Rattus norvegicus AP complex subunit sigma (Ap1s1)

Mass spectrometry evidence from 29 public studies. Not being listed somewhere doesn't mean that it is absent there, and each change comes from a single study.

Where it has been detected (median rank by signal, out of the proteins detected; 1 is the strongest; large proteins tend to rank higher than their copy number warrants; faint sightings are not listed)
cultured neuronal cells | no. 1700 of 6300 (1 study)
kidney tubules | no. 1800 of 5900 (1 study)
oligodendrocyte precursor cells | no. 1500 of 3400 (1 study)
glomerulus | no. 2200 of 6200 (1 study)
NR8383 cells | no. 2200 of 6000 (1 study)
primitive heart tube | no. 2500 of 7100 (1 study)
hippocampus | no. 2400 of 5600 (5 studies, 1700 to 3000)
heart primordium | no. 2800 of 7200 (1 study)
liver | no. 2100 of 3700 (3 studies, 1800 to 2500)
medial prefrontal cortex | no. 2400 of 4500 (1 study)
PC12 cells | no. 2200 of 3700 (2 studies, 2100 to 2300)
brain | no. 2300 of 3900 (3 studies, 1700 to 3200)
kidney | no. 2700 of 5100 (3 studies, 1700 to 2700)
neurointermediate lobe of pituitary | no. 3200 of 7000 (1 study)
bone marrow mesenchymal stromal cells | no. 3400 of 7300 (1 study)
medial amygdala | no. 2700 of 4500 (1 study)
frontal cortex | no. 3000 of 4800 (1 study)
testis | no. 3000 of 4400 (2 studies, 2100 to 3900)
cerebellum molecular layer | no. 3300 of 5100 (1 study)
lung | no. 4100 of 7600 (2 studies, 2800 to 5400)
INS-1 cells | no. 3500 of 5000 (1 study)
INS-1E cells | no. 5000 of 10000 (1 study)

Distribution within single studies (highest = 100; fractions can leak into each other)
fractions of INS-1E cells: nucleus 100, membranes 50, whole 48, cytoplasm 32

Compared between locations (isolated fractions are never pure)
cytoplasm vs total lysate [Rattus norvegicus INS-1E cells]: 1.7× lower (n=3)
nucleus vs total lysate [Rattus norvegicus INS-1E cells]: 2× higher (n=3)
testis vs kidney [Rattus norvegicus]: 1.8× lower (n=4)